PAFAH1B1 Platelet-activating factor acetylhydrolase IB subunit alpha in Macaca mulatta [F7AE78]

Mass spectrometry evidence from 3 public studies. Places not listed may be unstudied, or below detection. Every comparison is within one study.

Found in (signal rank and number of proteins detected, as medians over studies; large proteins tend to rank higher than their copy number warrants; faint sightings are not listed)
- supramarginal gyrus	no. 460 of 6200 (1 study)
- hypothalamus	no. 640 of 6100 (1 study)
- frontal pole	no. 660 of 6000 (1 study)
- adrenal gland	no. 800 of 7100 (1 study)
- hippocampus	no. 730 of 5800 (1 study)
- superior temporal gyrus	no. 740 of 6000 (1 study)
- pituitary gland	no. 820 of 7200 (1 study)
- stomach	no. 830 of 6600 (1 study)
- heart	no. 600 of 3300 (1 study)
- thyroid gland	no. 740 of 5000 (1 study)
- skin of back	no. 780 of 5300 (1 study)
- fallopian tube	no. 880 of 6400 (1 study)
- cecum	no. 950 of 6500 (1 study)
- aortic arch	no. 850 of 4800 (1 study)
- ileocecum	no. 940 of 5300 (1 study)
- carotid artery	no. 980 of 4500 (1 study)
- femoral artery	no. 900 of 3500 (1 study)
- primary visual cortex	no. 540 of 1200 (1 study)
- ovary	no. 1100 of 4400 (1 study)
- duodenum	no. 1200 of 5900 (1 study)
- lung	no. 1300 of 6200 (1 study)
- dorsolateral prefrontal cortex	no. 550 of 1100 (1 study)
- entorhinal cortex	no. 600 of 1300 (1 study)
- uterus	no. 1200 of 4800 (1 study)
- kidney	no. 1400 of 5900 (1 study)
- femoral vein	no. 1100 of 3300 (1 study)
- spleen	no. 1600 of 6400 (1 study)
- pancreas	no. 1400 of 5300 (1 study)
- skeletal muscle	no. 880 of 2000 (1 study)
- liver	no. 1400 of 4900 (1 study)
- thymus	no. 1700 of 6800 (1 study)
- facial skin	no. 1900 of 3400 (1 study)

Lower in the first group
- albumin-depleted amniotic fluid from pregnant rhesus macaques; gestation day 135 vs day 110: 1.7-fold (n=7)